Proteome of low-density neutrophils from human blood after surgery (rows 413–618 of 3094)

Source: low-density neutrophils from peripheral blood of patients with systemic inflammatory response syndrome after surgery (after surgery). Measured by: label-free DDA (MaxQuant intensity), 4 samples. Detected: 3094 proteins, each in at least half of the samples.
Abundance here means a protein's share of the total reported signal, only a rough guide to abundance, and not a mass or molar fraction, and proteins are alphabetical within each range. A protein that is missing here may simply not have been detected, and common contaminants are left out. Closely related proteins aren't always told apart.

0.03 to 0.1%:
gene	protein_name
ANXA7	Annexin A7
ATP5PO	ATP synthase peripheral stalk subunit OSCP, mitochondrial
ATP6V1B2	V-type proton ATPase subunit B, brain isoform
CCT4	T-complex protein 1 subunit delta
CHIT1	Chitotriosidase-1
CKAP4	Cytoskeleton-associated protein 4
COPB2	Coatomer subunit beta'
COX4I1	Cytochrome c oxidase subunit 4 isoform 1, mitochondrial
CTSA	Lysosomal protective protein
DDX5	Probable ATP-dependent RNA helicase DDX5
EIF3B	Eukaryotic translation initiation factor 3 subunit B
FABP5	Fatty acid-binding protein 5
FGR	Tyrosine-protein kinase Fgr
FLOT2	Flotillin-2
FUBP1	Far upstream element-binding protein 1
H1-0	Histone H1.0
HNRNPAB	Heterogeneous nuclear ribonucleoprotein A/B
ILF2	Interleukin enhancer-binding factor 2
IMPDH2	Inosine-5'-monophosphate dehydrogenase 2
IQGAP2	Ras GTPase-activating-like protein IQGAP2
LAMP1	Lysosome-associated membrane glycoprotein 1
LASP1	LIM and SH3 domain protein 1
MAPK1	Mitogen-activated protein kinase 1
MAPRE1	Microtubule-associated protein RP/EB family member 1
MCM6	DNA replication licensing factor MCM6
MGAM	Maltase-glucoamylase
NBEAL2	Neurobeachin-like protein 2
NONO	Non-POU domain-containing octamer-binding protein
NPEPPS	Puromycin-sensitive aminopeptidase
ORM1	Alpha-1-acid glycoprotein 1
PCNA	Proliferating cell nuclear antigen
PPA1	Inorganic pyrophosphatase
PRCP	Lysosomal Pro-X carboxypeptidase
PSMB1	Proteasome subunit beta type-1
PTBP1	Polypyrimidine tract-binding protein 1
RAB5C	Ras-related protein Rab-5C
RPL22	Large ribosomal subunit protein eL22
RTCB	RNA-splicing ligase RtcB homolog
SEPTIN7	Septin-7
SERPINB6	Serpin B6
SH3BGRL	Adapter SH3BGRL
SNX3	Sorting nexin-3
STMN1	Stathmin
TOP2B	DNA topoisomerase 2-beta
TOR1AIP1	Torsin-1A-interacting protein 1
UNC13D	Protein unc-13 homolog D
VPS35	Vacuolar protein sorting-associated protein 35

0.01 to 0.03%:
gene	description
ACAP1	Arf-GAP with coiled-coil, ANK repeat and PH domain-containing protein 1
ACAT1	Acetyl-CoA acetyltransferase, mitochondrial
ACTR1A	Alpha-centractin
AGPS	Alkyldihydroxyacetonephosphate synthase, peroxisomal
AKR1A1	Aldo-keto reductase family 1 member A1
AKR7A2	Aflatoxin B1 aldehyde reductase member 2
ALYREF	THO complex subunit 4
APEH	Acylamino-acid-releasing enzyme
APPL1	DCC-interacting protein 13-alpha
APRT	Adenine phosphoribosyltransferase
ARCN1	Coatomer subunit delta
ARF1	ADP-ribosylation factor 1
ARHGAP1	Rho GTPase-activating protein 1
ARHGAP25	Rho GTPase-activating protein 25
ARHGAP4	Rho GTPase-activating protein 4
ARHGEF6	Rho guanine nucleotide exchange factor 6
ARL6IP5	PRA1 family protein 3
ARRB2	Beta-arrestin-2
ATP5F1C	ATP synthase F(1) complex subunit gamma, mitochondrial
ATP5PD	ATP synthase peripheral stalk subunit d, mitochondrial
B2M	Beta-2-microglobulin
BCAP31	B-cell receptor-associated protein 31
BIN2	Bridging integrator 2
BLVRA	Biliverdin reductase A
BUB3	Mitotic checkpoint protein BUB3
CAPZA2	F-actin-capping protein subunit alpha-2
CD59	CD59 glycoprotein
CDC37	Hsp90 co-chaperone Cdc37
CDC42	Cell division control protein 42 homolog
CEACAM1	Cell adhesion molecule CEACAM1
CEACAM8	Cell adhesion molecule CEACAM8
CNDP2	Cytosolic non-specific dipeptidase
COMT	Catechol O-methyltransferase
CORO1C	Coronin-1C
COX6B1	Cytochrome c oxidase subunit 6B1
CSK	Tyrosine-protein kinase CSK
CYRIB	CYFIP-related Rac1 interactor B
DCTN1	Dynactin subunit 1
DDB1	DNA damage-binding protein 1
DDX1	ATP-dependent RNA helicase DDX1
DHRS7	Dehydrogenase/reductase SDR family member 7
DHX15	ATP-dependent RNA helicase DHX15
DOCK8	Dedicator of cytokinesis protein 8
EFTUD2	116 kDa U5 small nuclear ribonucleoprotein component
EIF3A	Eukaryotic translation initiation factor 3 subunit A
EIF3C/EIF3CL	Eukaryotic translation initiation factor 3 subunit C
EIF4A3	Eukaryotic initiation factor 4A-III
EPRS1	Bifunctional glutamate/proline--tRNA ligase
FEN1	Flap endonuclease 1
FKBP1A	Peptidyl-prolyl cis-trans isomerase FKBP1A
FNBP1	Formin-binding protein 1
FUS	RNA-binding protein FUS
GDI1	Rab GDP dissociation inhibitor alpha
GGH	Gamma-glutamyl hydrolase
GLRX	Glutaredoxin-1
GNS	N-acetylglucosamine-6-sulfatase
GRK2	Beta-adrenergic receptor kinase 1
GRN	Progranulin
GUSB	Beta-glucuronidase
HEXA	Beta-hexosaminidase subunit alpha
HK1	Hexokinase-1
HNRNPUL1	Heterogeneous nuclear ribonucleoprotein U-like protein 1
ILK	Scaffold protein ILK
IMMT	MICOS complex subunit MIC60
IMPDH1	Inosine-5'-monophosphate dehydrogenase 1
INPP5D	Phosphatidylinositol 3,4,5-trisphosphate 5-phosphatase 1
KHSRP	Far upstream element-binding protein 2
KIF5B	Kinesin-1 heavy chain
LAP3	Cytosol aminopeptidase
LARS1	Leucine--tRNA ligase, cytoplasmic
LBR	Delta(14)-sterol reductase LBR
LGALS3	Galectin-3
LMAN2	Vesicular integral-membrane protein VIP36
MAPK14	Mitogen-activated protein kinase 14
MCEMP1	Mast cell-expressed membrane protein 1
MCM2	DNA replication licensing factor MCM2
MCM7	DNA replication licensing factor MCM7
ME2	NAD-dependent malic enzyme, mitochondrial
MT-CO2	Cytochrome c oxidase subunit 2
MYH14	Myosin-14
NACA	Nascent polypeptide-associated complex subunit alpha
NAGK	N-acetyl-D-glucosamine kinase
NAP1L1	Nucleosome assembly protein 1-like 1
NHERF1	Na(+)/H(+) exchange regulatory cofactor NHE-RF1
NLRC4	NLR family CARD domain-containing protein 4
NSF	Vesicle-fusing ATPase
NUCB2	Nucleobindin-2
OGDH	2-oxoglutarate dehydrogenase complex component E1
OTUB1	Ubiquitin thioesterase OTUB1
PAK2	Serine/threonine-protein kinase PAK 2
PCMT1	Protein-L-isoaspartate(D-aspartate) O-methyltransferase
PHB1	Prohibitin 1
PLEK	Pleckstrin
PPP3CA	Protein phosphatase 3 catalytic subunit alpha
PRAM1	PML-RARA-regulated adapter molecule 1
PRDX2	Peroxiredoxin-2
PSMA1	Proteasome subunit alpha type-1
PSMA5	Proteasome subunit alpha type-5
PSMC2	26S proteasome regulatory subunit 7
PSMD2	26S proteasome non-ATPase regulatory subunit 2
PTGES3	Prostaglandin E synthase 3
PTK2B	Protein-tyrosine kinase 2-beta
RAB14	Ras-related protein Rab-14
RAB2A	Ras-related protein Rab-2A
RAB31	Ras-related protein Rab-31
RALY	RNA-binding protein Raly
RANBP1	Ran-specific GTPase-activating protein
RBBP4	Histone-binding protein RBBP4
RCSD1	CapZ-interacting protein
RNASET2	Ribonuclease T2
RPA1	Replication protein A 70 kDa DNA-binding subunit
RPL10A	Large ribosomal subunit protein uL1
RPL11	Large ribosomal subunit protein uL5
RPL18A	Large ribosomal subunit protein eL20
RPL24	Large ribosomal subunit protein eL24
RPL26L1/RPL26	Ribosomal protein uL24-like
RPL27A	Large ribosomal subunit protein uL15
RPL3	Large ribosomal subunit protein uL3
RPL31	Large ribosomal subunit protein eL31
RPL32	Large ribosomal subunit protein eL32
RPS11	Small ribosomal subunit protein uS17
RPS15A	Small ribosomal subunit protein uS8
RPS17	Small ribosomal subunit protein eS17
RPS20	Small ribosomal subunit protein uS10
RPS6	Small ribosomal subunit protein eS6
RTN4	Reticulon-4
SARS1	Serine--tRNA ligase, cytoplasmic
SCP2	Sterol carrier protein 2
SEPTIN6	Septin-6
SF3B1	Splicing factor 3B subunit 1
SF3B3	Splicing factor 3B subunit 3
SH3BGRL3	SH3 domain-binding glutamic acid-rich-like protein 3
SKAP2	Src kinase-associated phosphoprotein 2
SLC25A24	Mitochondrial adenyl nucleotide antiporter SLC25A24
SLC25A3	Solute carrier family 25 member 3
SNRPB/SNRPN	Small nuclear ribonucleoprotein-associated proteins B and B'
SNRPD2	Small nuclear ribonucleoprotein Sm D2
SNRPD3	Small nuclear ribonucleoprotein Sm D3
SNX1	Sorting nexin-1
SRP9	Signal recognition particle 9 kDa protein
SRSF7	Serine/arginine-rich splicing factor 7
STK10	Serine/threonine-protein kinase 10
STK4	Serine/threonine-protein kinase 4
TARS1	Threonine--tRNA ligase 1, cytoplasmic
TBCA	Tubulin-specific chaperone A
TCN1	Transcobalamin-1
TMPO	Lamina-associated polypeptide 2, isoforms beta/gamma
TMX1	Thioredoxin-related transmembrane protein 1
TPT1	Translationally-controlled tumor protein
TRIM28	Transcription intermediary factor 1-beta
TSN	Translin
TUBA4A	Tubulin alpha-4A chain
TXNDC5	Thioredoxin domain-containing protein 5
UBE2I	SUMO-conjugating enzyme UBC9
UBE2L3	Ubiquitin-conjugating enzyme E2 L3
UQCRC1	Cytochrome b-c1 complex subunit 1, mitochondrial
VDAC2	Non-selective voltage-gated ion channel VDAC2
VRK1	Serine/threonine-protein kinase VRK1
YWHAG	14-3-3 protein gamma